Title: TCDM_13966 Ribosomal protein S19, Trypanosoma cruzi [V5DM12]

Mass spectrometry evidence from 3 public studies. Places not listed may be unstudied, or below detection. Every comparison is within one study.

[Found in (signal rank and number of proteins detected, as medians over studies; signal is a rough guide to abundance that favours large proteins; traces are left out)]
- cultured cells (Trypanosoma cruzi with Rattus norvegicus) — rank 400 of 3100 (1 study)
- cultured cells — rank 660 of 3200 (3 studies, 220 to 860)
- cultured cells — rank 890 of 1900 (1 study)

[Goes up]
- amastigotes vs epimastigotes, in Trypanosoma cruzi Sylvio X10 amastigotes purified from infected H9-C2 cardiomyocyte cultures vs Trypanosoma cruzi Sylvio X10 epimastigotes from axenic culture: 2.1× (n=4)
- cell-derived trypomastigotes vs epimastigotes, in Trypanosoma cruzi Sylvio X10 cell culture-derived trypomastigotes from infected H9-C2 cardiomyocyte cultures vs Trypanosoma cruzi Sylvio X10 epimastigotes from axenic culture: 5.4× (n=4)